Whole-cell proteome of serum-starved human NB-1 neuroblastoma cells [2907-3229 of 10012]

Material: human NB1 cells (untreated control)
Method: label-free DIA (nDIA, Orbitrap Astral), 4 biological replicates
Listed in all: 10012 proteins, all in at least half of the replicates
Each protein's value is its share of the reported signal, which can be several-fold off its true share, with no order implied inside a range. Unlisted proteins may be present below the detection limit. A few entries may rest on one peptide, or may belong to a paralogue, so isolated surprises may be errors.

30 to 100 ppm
Gene name,Protein id,Protein name
AAMP,Q13685,Angio-associated migratory cell protein
ABCB7,O75027,"Iron-sulfur clusters transporter ABCB7, mitochondrial"
ABCC4,O15439,ATP-binding cassette sub-family C member 4
ABR,Q12979,Active breakpoint cluster region-related protein
ACTR10,Q9NZ32,Actin-related protein 10
ACYP1,P07311,Acylphosphatase-1
ADAM10,O14672,Disintegrin and metalloproteinase domain-containing protein 10
AKT1,P31749,RAC-alpha serine/threonine-protein kinase
AMDHD2,Q9Y303,N-acetylglucosamine-6-phosphate deacetylase
ANKRD17,O75179,Ankyrin repeat domain-containing protein 17
ANLN,Q9NQW6,Anillin
AP1S1,P61966,AP-1 complex subunit sigma-1A
AP1S2,P56377,AP-1 complex subunit sigma-2
ARHGEF7,Q14155,Rho guanine nucleotide exchange factor 7
ARIH1,Q9Y4X5,E3 ubiquitin-protein ligase ARIH1
ASCC3,Q8N3C0,Activating signal cointegrator 1 complex subunit 3
ASCL2,Q99929,Achaete-scute homolog 2
ASPH,Q12797,Aspartyl/asparaginyl beta-hydroxylase
ATF1,P18846,Cyclic AMP-dependent transcription factor ATF-1
ATG4B,Q9Y4P1,Cysteine protease ATG4B
ATP6V1D,Q9Y5K8,V-type proton ATPase subunit D
ATXN3,P54252,Ataxin-3
BABAM2,Q9NXR7,BRISC and BRCA1-A complex member 2
BACC1,Q8IXM2,BPTF-associated chromatin complex component 1
BCKDHA,P12694,"2-oxoisovalerate dehydrogenase subunit alpha, mitochondrial"
BCL7B,Q9BQE9,B-cell CLL/lymphoma 7 protein family member B
BDH1,Q02338,"D-beta-hydroxybutyrate dehydrogenase, mitochondrial"
BPHL,Q86WA6,Serine hydrolase BPHL
CA14,Q9ULX7,Carbonic anhydrase 14
CAMK1D,Q8IU85,Calcium/calmodulin-dependent protein kinase type 1D
CAND2,O75155,Cullin-associated NEDD8-dissociated protein 2
CAPN7,Q9Y6W3,Calpain-7
CBX8,Q9HC52,Chromobox protein homolog 8
CCDC22,O60826,Coiled-coil domain-containing protein 22
CCDC43,Q96MW1,Coiled-coil domain-containing protein 43
CD276,Q5ZPR3,CD276 antigen
CDK5RAP3,Q96JB5,CDK5 regulatory subunit-associated protein 3
CEPT1,Q9Y6K0,Choline/ethanolaminephosphotransferase 1
CERT1,Q9Y5P4,Ceramide transfer protein
CHD8,Q9HCK8,Chromodomain-helicase-DNA-binding protein 8
CHMP1B,Q7LBR1,Charged multivesicular body protein 1b
CHP1,Q99653,Calcineurin B homologous protein 1
CHUK,O15111,Inhibitor of nuclear factor kappa-B kinase subunit alpha
CIAO1,O76071,Probable cytosolic iron-sulfur protein assembly protein CIAO1
CIP2A,Q8TCG1,Protein CIP2A
CLASP2,O75122,CLIP-associating protein 2
CLP1,Q92989,Polyribonucleotide 5'-hydroxyl-kinase Clp1
CNOT10,Q9H9A5,CCR4-NOT transcription complex subunit 10
CNOT6,Q9ULM6,CCR4-NOT transcription complex subunit 6
CNPY3,Q9BT09,Protein canopy homolog 3
COG4,Q9H9E3,Conserved oligomeric Golgi complex subunit 4
COG5,Q9UP83,Conserved oligomeric Golgi complex subunit 5
COG6,Q9Y2V7,Conserved oligomeric Golgi complex subunit 6
COMMD10,Q9Y6G5,COMM domain-containing protein 10
COX20,Q5RI15,"Cytochrome c oxidase assembly protein COX20, mitochondrial"
CPD,O75976,Carboxypeptidase D
CPSF2,Q9P2I0,Cleavage and polyadenylation specificity factor subunit 2
CREBBP,Q92793,CREB-binding protein
CRTAP,O75718,Cartilage-associated protein
CRYBG3,Q68DQ2,Very large A-kinase anchor protein
DCTD,P32321,Deoxycytidylate deaminase
DDR2,Q16832,Discoidin domain-containing receptor 2
DDX52,Q9Y2R4,Probable ATP-dependent RNA helicase DDX52
DDX56,Q9NY93,Probable ATP-dependent RNA helicase DDX56
DHX29,Q7Z478,ATP-dependent RNA helicase DHX29
DHX38,Q92620,Pre-mRNA-splicing factor ATP-dependent RNA helicase PRP16
DNAJC11,Q9NVH1,DnaJ homolog subfamily C member 11
DNAJC19,Q96DA6,Mitochondrial import inner membrane translocase subunit TIM14
DNM1,Q05193,Dynamin-1
DPP9,Q86TI2,Dipeptidyl peptidase 9
EARS2,Q5JPH6,"Nondiscriminating glutamyl-tRNA synthetase EARS2, mitochondrial"
EEA1,Q15075,Early endosome antigen 1
EEFSEC,P57772,Selenocysteine-specific elongation factor
EFL1,Q7Z2Z2,Elongation factor-like GTPase 1
EIF1,P41567,Eukaryotic translation initiation factor 1
ELAVL2,Q12926,ELAV-like protein 2
EMC4,Q5J8M3,ER membrane protein complex subunit 4
ERMP1,Q7Z2K6,Endoplasmic reticulum metallopeptidase 1
EXOC3,O60645,Exocyst complex component 3
EXOC7,Q9UPT5,Exocyst complex component 7
EXOSC10,Q01780,Exosome complex component 10
EXOSC5,Q9NQT4,Exosome complex component RRP46
FAH,P16930,Fumarylacetoacetase
FAHD2A,Q96GK7,"Oxaloacetate tautomerase FAHD2A, mitochondrial"
FBXO22,Q8NEZ5,F-box only protein 22
FBXO7,Q9Y3I1,F-box only protein 7
FKBP7,Q9Y680,Peptidyl-prolyl cis-trans isomerase FKBP7
FOCAD,Q5VW36,Focadhesin
FOXK1,P85037,Forkhead box protein K1
FRG1,Q14331,Protein FRG1
FTO,Q9C0B1,Alpha-ketoglutarate-dependent dioxygenase FTO
G6PC3,Q9BUM1,Glucose-6-phosphatase 3
GAP43,P17677,Neuromodulin
GATD1,Q8NB37,Glutamine amidotransferase-like class 1 domain-containing protein 1
GDAP1L1,Q96MZ0,Ganglioside-induced differentiation-associated protein 1-like 1
GHITM,Q9H3K2,Growth hormone-inducible transmembrane protein
GLA,P06280,Alpha-galactosidase A
GPD1L,Q8N335,Glycerol-3-phosphate dehydrogenase 1-like protein
GPR89A/GPR89B,B7ZAQ6,Golgi pH regulator A
GSDMD,P57764,Gasdermin-D
GSK3A,P49840,Glycogen synthase kinase-3 alpha
GTF3C3,Q9Y5Q9,General transcription factor 3C polypeptide 3
HAND2,P61296,Heart- and neural crest derivatives-expressed protein 2
HDDC2,Q7Z4H3,5'-deoxynucleotidase HDDC2
HEATR3,Q7Z4Q2,HEAT repeat-containing protein 3
HEBP2,Q9Y5Z4,Heme-binding protein 2
HECTD1,Q9ULT8,E3 ubiquitin-protein ligase HECTD1
HELLS,Q9NRZ9,Lymphoid-specific helicase
HERC1,Q15751,Probable E3 ubiquitin-protein ligase HERC1
HIGD1A,Q9Y241,"HIG1 domain family member 1A, mitochondrial"
HLA-B,P01889,"HLA class I histocompatibility antigen, B alpha chain"
HLTF,Q14527,Helicase-like transcription factor
HMBS,P08397,Porphobilinogen deaminase
IFT25,Q9Y547,Intraflagellar transport protein 25 homolog
IGBP1,P78318,Immunoglobulin-binding protein 1
INTS11,Q5TA45,Integrator complex subunit 11
INTS3,Q68E01,Integrator complex subunit 3
ITGA3,P26006,Integrin alpha-3
ITPR2,Q14571,"Inositol 1,4,5-trisphosphate-gated calcium channel ITPR2"
JMJD6,Q6NYC1,Bifunctional arginine demethylase and lysyl-hydroxylase JMJD6
KGD4,P82909,Alpha-ketoglutarate dehydrogenase component 4
KIF13B,Q9NQT8,Kinesin-like protein KIF13B
KIF2C,Q99661,Kinesin-like protein KIF2C
KIF4A,O95239,Chromosome-associated kinesin KIF4A
KRT1,P04264,"Keratin, type II cytoskeletal 1"
LACTB2,Q53H82,Endoribonuclease LACTB2
LARP4,Q71RC2,La-related protein 4
LDLR,P01130,Low-density lipoprotein receptor
LRBA,P50851,Lipopolysaccharide-responsive and beige-like anchor protein
LRRC46,Q96FV0,Leucine-rich repeat-containing protein 46
LRRFIP2,Q9Y608,Leucine-rich repeat flightless-interacting protein 2
LRWD1,Q9UFC0,Leucine-rich repeat and WD repeat-containing protein 1
LYPLA2,O95372,Acyl-protein thioesterase 2
LYPLAL1,Q5VWZ2,Lysophospholipase-like protein 1
MAGOH,P61326,Protein mago nashi homolog
MAGT1,Q9H0U3,Dolichyl-diphosphooligosaccharide--protein glycosyltransferase subunit MAGT1
MAN1A1,P33908,"Mannosyl-oligosaccharide 1,2-alpha-mannosidase IA"
MAP1S,Q66K74,Microtubule-associated protein 1S
MAP2K6,P52564,Dual specificity mitogen-activated protein kinase kinase 6
MAP7D1,Q3KQU3,MAP7 domain-containing protein 1
MED1,Q15648,Mediator of RNA polymerase II transcription subunit 1
MED15,Q96RN5,Mediator of RNA polymerase II transcription subunit 15
METTL1,Q9UBP6,tRNA (guanine-N(7)-)-methyltransferase
MGMT,P16455,Methylated-DNA--protein-cysteine methyltransferase
MIA3,Q5JRA6,Transport and Golgi organization protein 1 homolog
MICAL3,Q7RTP6,[F-actin]-monooxygenase MICAL3
MIEN1,Q9BRT3,Migration and invasion enhancer 1
MLH1,P40692,DNA mismatch repair protein Mlh1
MMAB,Q96EY8,Corrinoid adenosyltransferase MMAB
MORC2,Q9Y6X9,ATPase MORC2
MORF4L2,Q15014,Mortality factor 4-like protein 2
MPZL1,O95297,Myelin protein zero-like protein 1
MRM3,Q9HC36,"rRNA methyltransferase 3, mitochondrial"
MRPL34,Q9BQ48,Large ribosomal subunit protein bL34m
MRPS18A,Q9NVS2,Large ribosomal subunit protein mL66
MRPS18B,Q9Y676,Small ribosomal subunit protein mS40
MRPS26,Q9BYN8,Small ribosomal subunit protein mS26
MT-ND2,P03891,NADH-ubiquinone oxidoreductase chain 2
MTPAP,Q9NVV4,"Poly(A) RNA polymerase, mitochondrial"
MYCBP,Q99417,c-Myc-binding protein
MYD88,Q99836,Myeloid differentiation primary response protein MyD88
MYO18A,Q92614,Unconventional myosin-XVIIIa
MYO6,Q9UM54,Unconventional myosin-VI
NAB2,Q15742,NGFI-A-binding protein 2
NAT14,Q8WUY8,Probable N-acetyltransferase 14
NAV1,Q8NEY1,Neuron navigator 1
NCDN,Q9UBB6,Neurochondrin
NCOA7,Q8NI08,Nuclear receptor coactivator 7
NDE1,Q9NXR1,Nuclear distribution protein nudE homolog 1
NDUFA1,O15239,NADH dehydrogenase [ubiquinone] 1 alpha subcomplex subunit 1
NEBL,O76041,Nebulette
NEDD4L,Q96PU5,E3 ubiquitin-protein ligase NEDD4-like
NEU1,Q99519,Sialidase-1
NF1,P21359,Neurofibromin
NFYA,P23511,Nuclear transcription factor Y subunit alpha
NKRF,O15226,NF-kappa-B-repressing factor
NMD3,Q96D46,60S ribosomal export protein NMD3
NME2P1,O60361,Putative nucleoside diphosphate kinase
NOP14,P78316,Nucleolar protein 14
NOP9,Q86U38,Nucleolar protein 9
NR2C2AP,Q86WQ0,Nuclear receptor 2C2-associated protein
NUDT4B,A0A024RBG1,Diphosphoinositol polyphosphate phosphohydrolase NUDT4B
NUDT9,Q9BW91,"ADP-ribose pyrophosphatase, mitochondrial"
NUP35,Q8NFH5,Nucleoporin NUP35
OPA3,Q9H6K4,Optic atrophy 3 protein
ORC4,O43929,Origin recognition complex subunit 4
OSBPL8,Q9BZF1,Oxysterol-binding protein-related protein 8
OSBPL9,Q96SU4,Oxysterol-binding protein-related protein 9
OTULINL,Q9NUU6,Inactive ubiquitin thioesterase OTULINL
P3H3,Q8IVL6,Prolyl 3-hydroxylase 3
PARVA,Q9NVD7,Alpha-parvin
PATL1,Q86TB9,Protein PAT1 homolog 1
PCYT2,Q99447,Ethanolamine-phosphate cytidylyltransferase
PDCD2L,Q9BRP1,Programmed cell death protein 2-like
PDLIM5,Q96HC4,PDZ and LIM domain protein 5
PEX3,P56589,Peroxisomal biogenesis factor 3
PHAX,Q9H814,Phosphorylated adapter RNA export protein
PHF6,Q8IWS0,PHD finger protein 6
PHIP,Q8WWQ0,PH-interacting protein
PITHD1,Q9GZP4,PITH domain-containing protein 1
PLCB4,Q15147,"1-phosphatidylinositol 4,5-bisphosphate phosphodiesterase beta-4"
PLCH1,Q4KWH8,"1-phosphatidylinositol 4,5-bisphosphate phosphodiesterase eta-1"
PNPLA8,Q9NP80,Calcium-independent phospholipase A2-gamma
POFUT1,Q9H488,GDP-fucose protein O-fucosyltransferase 1
POLR1A,O95602,DNA-directed RNA polymerase I subunit RPA1
POLR2F,P61218,"DNA-directed RNA polymerases I, II, and III subunit RPABC2"
POLR2J2,Q9GZM3,DNA-directed RNA polymerase II subunit RPB11-b1
POLR2K,P53803,"DNA-directed RNA polymerases I, II, and III subunit RPABC4"
POMP,Q9Y244,Proteasome maturation protein
PPAN,Q9NQ55,Suppressor of SWI4 1 homolog
PPFIBP1,Q86W92,Liprin-beta-1
PPIP5K2,O43314,Inositol hexakisphosphate and diphosphoinositol-pentakisphosphate kinase 2
PPM1B,O75688,Protein phosphatase 1B
PPM1F,P49593,Protein phosphatase 1F
PPP1R18,Q6NYC8,Phostensin
PPP1R8,Q12972,Nuclear inhibitor of protein phosphatase 1
PPP2R1B,P30154,Serine/threonine-protein phosphatase 2A 65 kDa regulatory subunit A beta isoform
PPP2R2D,Q66LE6,Serine/threonine-protein phosphatase 2A 55 kDa regulatory subunit B delta isoform
PPP4R1,Q8TF05,Serine/threonine-protein phosphatase 4 regulatory subunit 1
PRKCB,P05771,Protein kinase C beta type
PSME3IP1,Q9GZU8,PSME3-interacting protein
PUM1,Q14671,Pumilio homolog 1
PXMP2,Q9NR77,Peroxisomal membrane protein 2
QSOX2,Q6ZRP7,Sulfhydryl oxidase 2
RAB22A,Q9UL26,Ras-related protein Rab-22A
RAB4A,P20338,Ras-related protein Rab-4A
RAB9A,P51151,Ras-related protein Rab-9A
RABGGTB,P53611,Geranylgeranyl transferase type-2 subunit beta
RABL3,Q5HYI8,Rab-like protein 3
RALA,P11233,Ras-related protein Ral-A
RALB,P11234,Ras-related protein Ral-B
RAP2A,P10114,Ras-related protein Rap-2a
RB1,P06400,Retinoblastoma-associated protein
RBBP5,Q15291,Retinoblastoma-binding protein 5
RBM15,Q96T37,RNA-binding protein 15
RDH14,Q9HBH5,Retinol dehydrogenase 14
RER1,O15258,Protein RER1
RIOX2,Q8IUF8,Ribosomal oxygenase 2
RNF20,Q5VTR2,E3 ubiquitin-protein ligase BRE1A
RPL22L1,Q6P5R6,Ribosomal protein eL22-like
RRP1,P56182,Ribosomal RNA processing protein 1 homolog A
RSF1,Q96T23,Remodeling and spacing factor 1
RUFY1,Q96T51,RUN and FYVE domain-containing protein 1
SAAL1,Q96ER3,Protein SAAL1
SCRN3,Q0VDG4,Secernin-3
SCYL2,Q6P3W7,SCY1-like protein 2
SENP3,Q9H4L4,Sentrin-specific protease 3
SEPTIN10,Q9P0V9,Septin-10
SETD7,Q8WTS6,Histone-lysine N-methyltransferase SETD7
SH3GL2,Q99962,Endophilin-A1
SH3PXD2B,A1X283,SH3 and PX domain-containing protein 2B
SHMT1,P34896,"Serine hydroxymethyltransferase, cytosolic"
SIN3A,Q96ST3,Paired amphipathic helix protein Sin3a
SLC16A3,O15427,Monocarboxylate transporter 4
SLC25A22,Q9H936,Mitochondrial glutamate carrier 1
SLC30A7,Q8NEW0,Zinc transporter 7
SMAD1,Q15797,Mothers against decapentaplegic homolog 1
SMAD9,O15198,Mothers against decapentaplegic homolog 9
SMPD4,Q9NXE4,Sphingomyelin phosphodiesterase 4
SORT1,Q99523,Sortilin
SPP2,Q13103,Secreted phosphoprotein 24
STAT6,P42226,Signal transducer and activator of transcription 6
STAU2,Q9NUL3,Double-stranded RNA-binding protein Staufen homolog 2
STMN2,Q93045,Stathmin-2
STX16,O14662,Syntaxin-16
SUPT6H,Q7KZ85,Transcription elongation factor SPT6
TAP2,Q03519,Antigen peptide transporter 2
TBC1D23,Q9NUY8,TBC1 domain family member 23
TBC1D9B,Q66K14,TBC1 domain family member 9B
TBK1,Q9UHD2,Serine/threonine-protein kinase TBK1
TBPL1,P62380,TATA box-binding protein-like 1
TCAF1,Q9Y4C2,TRPM8 channel-associated factor 1
TEX264,Q9Y6I9,Testis-expressed protein 264
TFB1M,Q8WVM0,"Dimethyladenosine transferase 1, mitochondrial"
TFB2M,Q9H5Q4,"Dimethyladenosine transferase 2, mitochondrial"
TFIP11,Q9UBB9,Tuftelin-interacting protein 11
THNSL1,Q8IYQ7,Threonine synthase-like 1
TIMM23,O14925,Mitochondrial import inner membrane translocase subunit Tim23
TJP1,Q07157,Tight junction protein 1
TK1,P04183,"Thymidine kinase, cytosolic"
TMA7B,A0A024R1R8,Translation machinery-associated protein 7B
TMED8,Q6PL24,Protein TMED8
TMEM192,Q8IY95,Transmembrane protein 192
TMEM205,Q6UW68,Transmembrane protein 205
TOM1,O60784,Target of Myb1 membrane trafficking protein
TOX4,O94842,TOX high mobility group box family member 4
TPP1,O14773,Tripeptidyl-peptidase 1
TPX2,Q9ULW0,Targeting protein for Xklp2
TRAPPC4,Q9Y296,Trafficking protein particle complex subunit 4
TRIM2,Q9C040,Tripartite motif-containing protein 2
TRIO,O75962,Triple functional domain protein
TRMT1,Q9NXH9,tRNA (guanine(26)-N(2))-dimethyltransferase
TRMT1L,Q7Z2T5,tRNA (guanine(27)-N(2))-dimethyltransferase
TRMT2A,Q8IZ69,tRNA (uracil-5-)-methyltransferase homolog A
TRMT5,Q32P41,tRNA (guanine(37)-N(1))-methyltransferase
TRRAP,Q9Y4A5,Transformation/transcription domain-associated protein
TSC22D1,Q15714,TSC22 domain family protein 1
UBE2Q1,Q7Z7E8,Ubiquitin-conjugating enzyme E2 Q1
UBE2R2,Q712K3,Ubiquitin-conjugating enzyme E2 R2
UBE2Z,Q9H832,Ubiquitin-conjugating enzyme E2 Z
UBL4A,P11441,Ubiquitin-like protein 4A
UNC119B,A6NIH7,Protein unc-119 homolog B
USP47,Q96K76,Ubiquitin carboxyl-terminal hydrolase 47
UTP4,Q969X6,U3 small nucleolar RNA-associated protein 4 homolog
VAMP7,P51809,Vesicle-associated membrane protein 7
VPS11,Q9H270,Vacuolar protein sorting-associated protein 11 homolog
VPS35L,Q7Z3J2,VPS35 endosomal protein-sorting factor-like
VPS37A,Q8NEZ2,Vacuolar protein sorting-associated protein 37A
WASF2,Q9Y6W5,Actin-binding protein WASF2
WASH3P/WASH2P,C4AMC7,Putative WAS protein family homolog 3
WDR44,Q5JSH3,WD repeat-containing protein 44
WDR75,Q8IWA0,WD repeat-containing protein 75
WIZ,O95785,Protein Wiz
WNK1,Q9H4A3,Serine/threonine-protein kinase WNK1
XPO4,Q9C0E2,Exportin-4
YIF1B,Q5BJH7,Protein YIF1B
YIPF3,Q9GZM5,Protein YIPF3
YIPF4,Q9BSR8,Protein YIPF4
YIPF5,Q969M3,Protein YIPF5
YY1,P25490,Transcriptional repressor protein YY1
ZC3H7B,Q9UGR2,Zinc finger CCCH domain-containing protein 7B
ZCCHC8,Q6NZY4,Zinc finger CCHC domain-containing protein 8
ZRANB2,O95218,Zinc finger Ran-binding domain-containing protein 2